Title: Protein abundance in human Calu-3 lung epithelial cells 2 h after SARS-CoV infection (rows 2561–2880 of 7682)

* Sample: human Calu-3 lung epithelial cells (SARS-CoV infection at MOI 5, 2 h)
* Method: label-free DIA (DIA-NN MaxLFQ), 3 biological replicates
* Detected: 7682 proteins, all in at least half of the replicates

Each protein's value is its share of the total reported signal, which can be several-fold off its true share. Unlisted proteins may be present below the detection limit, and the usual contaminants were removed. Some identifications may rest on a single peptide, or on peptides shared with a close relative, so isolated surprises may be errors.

Rank	Symbol	Protein	Share (ppm)	Detected in
2561	EPS15	Epidermal growth factor receptor substrate 15	49	3/3
2562	ACSS2	Acetyl-coenzyme A synthetase, cytoplasmic	49	3/3
2563	SH3GLB1	Endophilin-B1	49	3/3
2564	SNAP23	Synaptosomal-associated protein 23	49	3/3
2565	POLR2F	DNA-directed RNA polymerases I, II, and III subunit RPABC2	49	3/3
2566	KIF2A	Kinesin-like protein KIF2A	49	3/3
2567	DBR1	Lariat debranching enzyme	49	3/3
2568	SLTM	SAFB-like transcription modulator	49	3/3
2569	NFYB	Nuclear transcription factor Y subunit beta	49	3/3
2570	MAPK14	Mitogen-activated protein kinase 14	49	3/3
2571	SNX5	Sorting nexin-5	49	3/3
2572	NELFCD	Negative elongation factor C/D	49	3/3
2573	HEPACAM2	HEPACAM family member 2	49	3/3
2574	OXA1L	Mitochondrial inner membrane protein OXA1L	49	3/3
2575	SUN1	SUN domain-containing protein 1	49	3/3
2576	COG5	Conserved oligomeric Golgi complex subunit 5	49	3/3
2577	SLC2A4RG	SLC2A4 regulator	49	3/3
2578	CRYBG1	Beta/gamma crystallin domain-containing protein 1	48	3/3
2579	PPP4R1	Serine/threonine-protein phosphatase 4 regulatory subunit 1	48	3/3
2580	IMPA1	Inositol monophosphatase 1	48	3/3
2581	XRCC1	DNA repair protein XRCC1	48	3/3
2582	USP21	Ubiquitin carboxyl-terminal hydrolase 21	48	3/3
2583	CDIPT	CDP-diacylglycerol--inositol 3-phosphatidyltransferase	48	3/3
2584	TGOLN2	Trans-Golgi network integral membrane protein 2	48	3/3
2585	RBM27	RNA-binding protein 27	48	3/3
2586	MVK	Mevalonate kinase	48	3/3
2587	TJAP1	Tight junction-associated protein 1	48	3/3
2588	WDR18	WD repeat-containing protein 18	48	3/3
2589	PARN	Poly(A)-specific ribonuclease PARN	48	3/3
2590	ARL8A	ADP-ribosylation factor-like protein 8A	48	3/3
2591	NT5DC2	5'-nucleotidase domain-containing protein 2	48	3/3
2592	SLC25A12	Electrogenic aspartate/glutamate antiporter SLC25A12, mitochondrial	48	3/3
2593	MYO18A	Unconventional myosin-XVIIIa	48	3/3
2594	PLEKHA6	Pleckstrin homology domain-containing family A member 6	48	3/3
2595	SNX27	Sorting nexin-27	48	3/3
2596	VAV2	Guanine nucleotide exchange factor VAV2	48	3/3
2597	SHTN1	Shootin-1	48	3/3
2598	CCDC9	Coiled-coil domain-containing protein 9	48	3/3
2599	COPS5	COP9 signalosome complex subunit 5	48	3/3
2600	NDUFAF4	NADH dehydrogenase [ubiquinone] 1 alpha subcomplex assembly factor 4	48	3/3
2601	MET	Hepatocyte growth factor receptor	48	3/3
2602	TMF1	TATA element modulatory factor	48	3/3
2603	MTX1	Metaxin-1	48	3/3
2604	CC2D1B	Coiled-coil and C2 domain-containing protein 1B	48	3/3
2605	VWA8	von Willebrand factor A domain-containing protein 8	48	3/3
2606	AGPAT2	1-acyl-sn-glycerol-3-phosphate acyltransferase beta	48	3/3
2607	DLGAP4	Disks large-associated protein 4	48	3/3
2608	LNPK	Endoplasmic reticulum junction formation protein lunapark	48	3/3
2609	POLR2L	DNA-directed RNA polymerases I, II, and III subunit RPABC5	47	3/3
2610	SNCA	Alpha-synuclein	47	3/3
2611	PNKP	Bifunctional polynucleotide phosphatase/kinase	47	3/3
2612	SAP30BP	SAP30-binding protein	47	3/3
2613	PGAP3	GPI-specific phospholipase A2-like PGAP3	47	3/3
2614	ZC3H11A	Zinc finger CCCH domain-containing protein 11A	47	3/3
2615	MRPS2	Small ribosomal subunit protein uS2m	47	3/3
2616	TRIP6	Thyroid receptor-interacting protein 6	47	3/3
2617	NUDT19	Acyl-coenzyme A diphosphatase NUDT19	47	3/3
2618	LLGL2	LLGL scribble cell polarity complex component 2	47	3/3
2619	GABRP	Gamma-aminobutyric acid receptor subunit pi	47	3/3
2620	PCYT2	Ethanolamine-phosphate cytidylyltransferase	47	3/3
2621	NIF3L1	NIF3-like protein 1	47	3/3
2622	RPE	Ribulose-phosphate 3-epimerase	47	3/3
2623	GATD1	Glutamine amidotransferase-like class 1 domain-containing protein 1	47	3/3
2624	HACD2	Very-long-chain (3R)-3-hydroxyacyl-CoA dehydratase 2	47	3/3
2625	DNAJC13	DnaJ homolog subfamily C member 13	47	3/3
2626	ABHD10	Palmitoyl-protein thioesterase ABHD10, mitochondrial	47	3/3
2627	NUP160	Nuclear pore complex protein Nup160	47	3/3
2628	TBC1D9B	TBC1 domain family member 9B	47	3/3
2629	PPP1CC	Serine/threonine-protein phosphatase PP1-gamma catalytic subunit	47	3/3
2630	MAP7D1	MAP7 domain-containing protein 1	47	3/3
2631	ATP5ME	ATP synthase F(0) complex subunit e, mitochondrial	47	3/3
2632	UBL4A	Ubiquitin-like protein 4A	47	3/3
2633	POLR1E	DNA-directed RNA polymerase I subunit RPA49	47	3/3
2634	ILVBL	2-hydroxyacyl-CoA lyase 2	47	3/3
2635	USP11	Ubiquitin carboxyl-terminal hydrolase 11	47	3/3
2636	IGF2	Insulin-like growth factor 2	47	3/3
2637	DDX50	ATP-dependent RNA helicase DDX50	47	3/3
2638	AAR2	Protein AAR2 homolog	47	3/3
2639	BCL2L1	Bcl-2-like protein 1	47	3/3
2640	TMEM63A	Mechanosensitive cation channel TMEM63A	47	3/3
2641	GCDH	Glutaryl-CoA dehydrogenase, mitochondrial	47	3/3
2642	VMP1	Vacuole membrane protein 1	47	3/3
2643	PPP2CB	Serine/threonine-protein phosphatase 2A catalytic subunit beta isoform	47	3/3
2644	RTKN	Rhotekin	47	3/3
2645	FMR1	Fragile X messenger ribonucleoprotein 1	47	3/3
2646	MRPS31	Small ribosomal subunit protein mS31	46	3/3
2647	SELENOF	Selenoprotein F	46	3/3
2648	ARFGAP2	ADP-ribosylation factor GTPase-activating protein 2	46	3/3
2649	KHDRBS3	KH domain-containing, RNA-binding, signal transduction-associated protein 3	46	3/3
2650	NSA2	Ribosome biogenesis protein NSA2 homolog	46	3/3
2651	AVL9	Late secretory pathway protein AVL9 homolog	46	3/3
2652	NUP35	Nucleoporin NUP35	46	3/3
2653	COX20	Cytochrome c oxidase assembly protein COX20, mitochondrial	46	3/3
2654	NDRG3	Protein NDRG3	46	3/3
2655	MGAT2	Alpha-1,6-mannosyl-glycoprotein 2-beta-N-acetylglucosaminyltransferase	46	3/3
2656	ZNF326	DBIRD complex subunit ZNF326	46	3/3
2657	FBXO22	F-box only protein 22	46	3/3
2658	CDCP1	CUB domain-containing protein 1	46	3/3
2659	AFG2A	ATPase family gene 2 protein homolog A	46	3/3
2660	ARK2N	Protein ARK2N	46	3/3
2661	NOSIP	Nitric oxide synthase-interacting protein	46	3/3
2662	RARRES1	Retinoic acid receptor responder protein 1	46	3/3
2663	HSPA13	Heat shock 70 kDa protein 13	46	3/3
2664	UTP14A	U3 small nucleolar RNA-associated protein 14 homolog A	46	3/3
2665	RNF181	E3 ubiquitin-protein ligase RNF181	46	3/3
2666	PLOD1	Procollagen-lysine,2-oxoglutarate 5-dioxygenase 1	46	3/3
2667	NELFA	Negative elongation factor A	46	3/3
2668	GEMIN5	Gem-associated protein 5	46	3/3
2669	PPIL3	Peptidyl-prolyl cis-trans isomerase-like 3	46	3/3
2670	ECPAS	Proteasome adapter and scaffold protein ECM29	46	3/3
2671	NUP107	Nuclear pore complex protein Nup107	46	3/3
2672	RIDA	2-iminobutanoate/2-iminopropanoate deaminase	46	3/3
2673	MAP3K3	Mitogen-activated protein kinase kinase kinase 3	46	3/3
2674	PPP6R3	Serine/threonine-protein phosphatase 6 regulatory subunit 3	46	3/3
2675	IWS1	Protein IWS1 homolog	46	3/3
2676	SERPING1	Plasma protease C1 inhibitor	46	3/3
2677	TSEN15	tRNA-splicing endonuclease subunit Sen15	46	3/3
2678	FASTKD2	FAST kinase domain-containing protein 2, mitochondrial	46	3/3
2679	CCDC43	Coiled-coil domain-containing protein 43	46	3/3
2680	GOLGA3	Golgin subfamily A member 3	46	3/3
2681	MCRIP1	Mapk-regulated corepressor-interacting protein 1	46	3/3
2682	OSBPL2	Oxysterol-binding protein-related protein 2	46	3/3
2683	TGFB1	Transforming growth factor beta-1 proprotein	46	3/3
2684	POLR1G	DNA-directed RNA polymerase I subunit RPA34	46	3/3
2685	CZIB	CXXC motif containing zinc binding protein	46	3/3
2686	NFS1	Cysteine desulfurase	46	3/3
2687	PSMG1	Proteasome assembly chaperone 1	46	3/3
2688	AKR1C2	Aldo-keto reductase family 1 member C2	46	3/3
2689	RABGGTA	Geranylgeranyl transferase type-2 subunit alpha	46	3/3
2690	IFIT2	Interferon-induced protein with tetratricopeptide repeats 2	46	3/3
2691	PAPSS2	Bifunctional 3'-phosphoadenosine 5'-phosphosulfate synthase 2	46	3/3
2692	SPRYD4	SPRY domain-containing protein 4	46	3/3
2693	PYGL	Glycogen phosphorylase, liver form	46	3/3
2694	PTBP3	Polypyrimidine tract-binding protein 3	46	3/3
2695	PIGU	GPI-anchor transamidase component PIGU	46	3/3
2696	C1orf198	Uncharacterized protein C1orf198	46	3/3
2697	ADD1	Alpha-adducin	46	3/3
2698	MRPS33	Small ribosomal subunit protein mS33	45	3/3
2699	EARS2	Nondiscriminating glutamyl-tRNA synthetase EARS2, mitochondrial	45	3/3
2700	MRE11	Double-strand break repair protein MRE11	45	3/3
2701	TBL2	Transducin beta-like protein 2	45	3/3
2702	CMC2	COX assembly mitochondrial protein 2 homolog	45	3/3
2703	MRPS10	Small ribosomal subunit protein uS10m	45	3/3
2704	MED14	Mediator of RNA polymerase II transcription subunit 14	45	3/3
2705	SHMT1	Serine hydroxymethyltransferase, cytosolic	45	3/3
2706	CD9	CD9 antigen	45	3/3
2707	ANXA9	Annexin A9	45	3/3
2708	WDR74	WD repeat-containing protein 74	45	3/3
2709	NPC1	NPC intracellular cholesterol transporter 1	45	3/3
2710	NFATC2	Nuclear factor of activated T-cells, cytoplasmic 2	45	3/3
2711	SLC12A7	Solute carrier family 12 member 7	45	3/3
2712	IVNS1ABP	Influenza virus NS1A-binding protein	45	3/3
2713	AP1S3	AP-1 complex subunit sigma-3	45	3/3
2714	NARS2	Asparaginyl-tRNA synthetase	45	3/3
2715	TRIOBP	TRIO and F-actin-binding protein	45	3/3
2716	UTP3	Something about silencing protein 10	45	3/3
2717	UTP4	U3 small nucleolar RNA-associated protein 4 homolog	45	3/3
2718	CPSF2	Cleavage and polyadenylation specificity factor subunit 2	45	3/3
2719	SPINK1	Serine protease inhibitor Kazal-type 1	45	3/3
2720	CREB1	Cyclic AMP-responsive element-binding protein 1	45	3/3
2721	GPX4	Phospholipid hydroperoxide glutathione peroxidase GPX4	45	3/3
2722	MUC20	Mucin-20	45	3/3
2723	GIGYF2	GRB10-interacting GYF protein 2	45	3/3
2724	GRHPR	Glyoxylate reductase/hydroxypyruvate reductase	45	3/3
2725	FTH1	Ferritin heavy chain	45	3/3
2726	RABL6	Rab-like protein 6	45	3/3
2727	EMC8	ER membrane protein complex subunit 8	45	3/3
2728	NAT14	Probable N-acetyltransferase 14	45	3/3
2729	HSP90AA4P	Putative heat shock protein HSP 90-alpha A4	45	3/3
2730	SRPK1	SRSF protein kinase 1	45	3/3
2731	VPS13C	Intermembrane lipid transfer protein VPS13C	45	3/3
2732	ATP6V1F	V-type proton ATPase subunit F	45	3/3
2733	POLR1F	DNA-directed RNA polymerase I subunit RPA43	44	3/3
2734	TIA1	Cytotoxic granule associated RNA binding protein TIA1	44	3/3
2735	YIPF5	Protein YIPF5	44	3/3
2736	RAB3GAP1	Rab3 GTPase-activating protein catalytic subunit	44	3/3
2737	POLE3	DNA polymerase epsilon subunit 3	44	3/3
2738	FAR1	Fatty acyl-CoA reductase 1	44	3/3
2739	SLC35A4	SLC35A4 upstream open reading frame protein	44	3/3
2740	PATJ	InaD-like protein	44	3/3
2741	YLPM1	YLP motif-containing protein 1	44	3/3
2742	FAM241A	Uncharacterized protein FAM241A	44	3/3
2743	CIAO2A	Cytosolic iron-sulfur assembly component 2A	44	3/3
2744	STK38	Serine/threonine-protein kinase 38	44	3/3
2745	DHRS11	Dehydrogenase/reductase SDR family member 11	44	3/3
2746	IFIT3	Interferon-induced protein with tetratricopeptide repeats 3	44	3/3
2747	ERBIN	Erbin	44	3/3
2748	PLGRKT	Plasminogen receptor (KT)	44	3/3
2749	CREG1	Protein CREG1	44	3/3
2750	CRK	Adapter molecule crk	44	3/3
2751	SCYL2	SCY1-like protein 2	44	3/3
2752	BCL10	B-cell lymphoma/leukemia 10	44	3/3
2753	CPSF3	Cleavage and polyadenylation specificity factor subunit 3	44	3/3
2754	CRABP2	Cellular retinoic acid-binding protein 2	44	3/3
2755	MBTPS1	Membrane-bound transcription factor site-1 protease	44	2/3
2756	UTP18	U3 small nucleolar RNA-associated protein 18 homolog	44	3/3
2757	MFF	Mitochondrial fission factor	44	3/3
2758	PDCL3	Phosducin-like protein 3	44	3/3
2759	POLDIP2	Polymerase delta-interacting protein 2	44	3/3
2760	NT5DC3	5'-nucleotidase domain-containing protein 3	44	3/3
2761	SGPP1	Sphingosine-1-phosphate phosphatase 1	44	3/3
2762	SNX9	Sorting nexin-9	44	3/3
2763	AIDA	Axin interactor, dorsalization-associated protein	44	3/3
2764	KLC2	Kinesin light chain 2	44	3/3
2765	DDX47	Probable ATP-dependent RNA helicase DDX47	44	3/3
2766	DNAH2	Dynein axonemal heavy chain 2	44	3/3
2767	ERLEC1	Endoplasmic reticulum lectin 1	44	3/3
2768	VRK1	Serine/threonine-protein kinase VRK1	44	3/3
2769	NDUFB7	NADH dehydrogenase [ubiquinone] 1 beta subcomplex subunit 7	44	3/3
2770	PHIP	PH-interacting protein	44	3/3
2771	PELP1	Proline-, glutamic acid- and leucine-rich protein 1	43	3/3
2772	TMEM30A	Cell cycle control protein 50A	43	3/3
2773	CORO1A	Coronin-1A	43	3/3
2774	PFKFB2	6-phosphofructo-2-kinase/fructose-2,6-bisphosphatase 2	43	3/3
2775	AKAP9	A-kinase anchor protein 9	43	3/3
2776	GHDC	GH3 domain-containing protein	43	3/3
2777	PDXP	Chronophin	43	3/3
2778	PPIL2	RING-type E3 ubiquitin-protein ligase PPIL2	43	3/3
2779	PPAT	Amidophosphoribosyltransferase	43	3/3
2780	NME2	Nucleoside diphosphate kinase B	43	3/3
2781	KCTD15	BTB/POZ domain-containing protein KCTD15	43	3/3
2782	TRIP12	E3 ubiquitin-protein ligase TRIP12	43	3/3
2783	CNOT10	CCR4-NOT transcription complex subunit 10	43	3/3
2784	HBS1L	HBS1-like protein	43	3/3
2785	ARHGDIB	Rho GDP-dissociation inhibitor 2	43	3/3
2786	PDHX	Pyruvate dehydrogenase protein X component, mitochondrial	43	3/3
2787	ARHGEF12	Rho guanine nucleotide exchange factor 12	43	3/3
2788	THYN1	Thymocyte nuclear protein 1	43	3/3
2789	UBXN1	UBX domain-containing protein 1	43	3/3
2790	GOLGA2	Golgin subfamily A member 2	43	3/3
2791	CYSTM1	Cysteine-rich and transmembrane domain-containing protein 1	43	3/3
2792	LARS2	Leucine--tRNA ligase, mitochondrial	43	3/3
2793	MRGBP	MRG/MORF4L-binding protein	43	3/3
2794	LRATD2	Protein LRATD2	43	3/3
2795	HTRA2	Serine protease HTRA2, mitochondrial	43	3/3
2796	NUP43	Nucleoporin Nup43	43	3/3
2797	L2HGDH	L-2-hydroxyglutarate dehydrogenase, mitochondrial	43	3/3
2798	SNX18	Sorting nexin-18	43	3/3
2799	GALNT12	Polypeptide N-acetylgalactosaminyltransferase 12	43	3/3
2800	SNAP29	Synaptosomal-associated protein 29	43	3/3
2801	DHFR	Dihydrofolate reductase	43	3/3
2802	MAPK13	Mitogen-activated protein kinase 13	43	3/3
2803	CNOT11	CCR4-NOT transcription complex subunit 11	43	3/3
2804	VPS51	Vacuolar protein sorting-associated protein 51 homolog	43	3/3
2805	NDUFS6	NADH dehydrogenase [ubiquinone] iron-sulfur protein 6, mitochondrial	43	3/3
2806	ELP4	Elongator complex protein 4	43	3/3
2807	BCKDHB	2-oxoisovalerate dehydrogenase subunit beta, mitochondrial	43	3/3
2808	POLR2B	DNA-directed RNA polymerase II subunit RPB2	43	3/3
2809	RHOG	Rho-related GTP-binding protein RhoG	43	3/3
2810	DNTTIP2	Deoxynucleotidyltransferase terminal-interacting protein 2	43	3/3
2811	DNAJC11	DnaJ homolog subfamily C member 11	43	3/3
2812	PHKB	Phosphorylase b kinase regulatory subunit beta	42	3/3
2813	MTMR1	Phosphatidylinositol-3-phosphate phosphatase MTMR1	42	3/3
2814	FLAD1	FAD synthase	42	3/3
2815	RBCK1	RanBP-type and C3HC4-type zinc finger-containing protein 1	42	3/3
2816	EEFSEC	Selenocysteine-specific elongation factor	42	3/3
2817	SUCO	SUN domain-containing ossification factor	42	3/3
2818	SCAMP1	Secretory carrier-associated membrane protein 1	42	3/3
2819	STK24	Serine/threonine-protein kinase 24	42	3/3
2820	EGFR	Epidermal growth factor receptor	42	3/3
2821	EXOSC8	Exosome complex component RRP43	42	3/3
2822	THOP1	Thimet oligopeptidase	42	3/3
2823	RFC2	Replication factor C subunit 2	42	3/3
2824	GID8	Glucose-induced degradation protein 8 homolog	42	3/3
2825	CLPTM1L	Cisplatin resistance related protein CRR9p, isoform CRA_c	42	3/3
2826	RTCA	RNA 3'-terminal phosphate cyclase	42	3/3
2827	PNO1	RNA-binding protein PNO1	42	3/3
2828	MT-ND6	NADH-ubiquinone oxidoreductase chain 6	42	3/3
2829	KRAS	GTPase KRas	42	3/3
2830	AMFR	E3 ubiquitin-protein ligase AMFR	42	3/3
2831	BCAR1	Breast cancer anti-estrogen resistance protein 1	42	3/3
2832	HDHD3	Haloacid dehalogenase-like hydrolase domain-containing protein 3	42	3/3
2833	ATL2	Atlastin-2	42	3/3
2834	RPS29	Small ribosomal subunit protein uS14	42	3/3
2835	IRF2BP1	Interferon regulatory factor 2-binding protein 1	42	3/3
2836	CTBP2	C-terminal-binding protein 2	42	3/3
2837	DDX19B	ATP-dependent RNA helicase DDX19B	42	3/3
2838	CHRAC1	Chromatin accessibility complex protein 1	42	3/3
2839	OXCT1	Succinyl-CoA:3-ketoacid coenzyme A transferase 1, mitochondrial	42	3/3
2840	YES1	Tyrosine-protein kinase Yes	42	3/3
2841	EML3	Echinoderm microtubule-associated protein-like 3	42	3/3
2842	TK1	Thymidine kinase, cytosolic	42	3/3
2843	ARL2	ADP-ribosylation factor-like protein 2	42	3/3
2844	HKDC1	Hexokinase HKDC1	42	3/3
2845	CEBPZ	CCAAT/enhancer-binding protein zeta	42	3/3
2846	FOXK1	Forkhead box protein K1	42	3/3
2847	TNS3	Tensin-3	42	3/3
2848	MMP7	Matrilysin	42	3/3
2849	CRADD	Death domain-containing protein CRADD	42	3/3
2850	UTRN	Utrophin	42	3/3
2851	RFT1	Man(5)GlcNAc(2)-PP-dolichol translocation protein RFT1	42	3/3
2852	EPHB6	Ephrin type-B receptor 6	42	3/3
2853	ALDH4A1	Delta-1-pyrroline-5-carboxylate dehydrogenase, mitochondrial	42	3/3
2854	MT-ND1	NADH-ubiquinone oxidoreductase chain 1	42	3/3
2855	SLC35A2	UDP-galactose translocator	42	3/3
2856	MIPEP	Mitochondrial intermediate peptidase	42	3/3
2857	FTO	Alpha-ketoglutarate-dependent dioxygenase FTO	42	3/3
2858	MGRN1	E3 ubiquitin-protein ligase MGRN1	41	3/3
2859	RAC2	Ras-related C3 botulinum toxin substrate 2	41	3/3
2860	ADNP	Activity-dependent neuroprotector homeobox protein	41	3/3
2861	TOM1	Target of Myb1 membrane trafficking protein	41	3/3
2862	PUS7	Pseudouridylate synthase 7 homolog	41	3/3
2863	GBE1	1,4-alpha-glucan-branching enzyme	41	3/3
2864	NUP54	Nucleoporin p54	41	3/3
2865	EXOSC10	Exosome complex component 10	41	3/3
2866	ADGRG1	Adhesion G-protein coupled receptor G1	41	3/3
2867	NAA25	N-alpha-acetyltransferase 25, NatB auxiliary subunit	41	3/3
2868	RPS6KL1	Ribosomal protein S6 kinase-like 1	41	2/3
2869	ARHGAP17	Rho GTPase-activating protein 17	41	3/3
2870	ZNF598	E3 ubiquitin-protein ligase ZNF598	41	3/3
2871	POLR1D	DNA-directed RNA polymerases I and III subunit RPAC2	41	3/3
2872	PDS5A	Sister chromatid cohesion protein PDS5 homolog A	41	3/3
2873	PTP4A1	Protein tyrosine phosphatase type IVA 1	41	3/3
2874	B3GALT5	Beta-1,3-galactosyltransferase 5	41	3/3
2875	SLIT1	Slit homolog 1 protein	41	3/3
2876	VPS53	Vacuolar protein sorting-associated protein 53 homolog	41	3/3
2877	AAAS	Aladin	41	3/3
2878	DDI2	Protein DDI1 homolog 2	41	3/3
2879	ARMC10	Armadillo repeat-containing protein 10	41	3/3
2880	HOOK1	Protein Hook homolog 1	41	3/3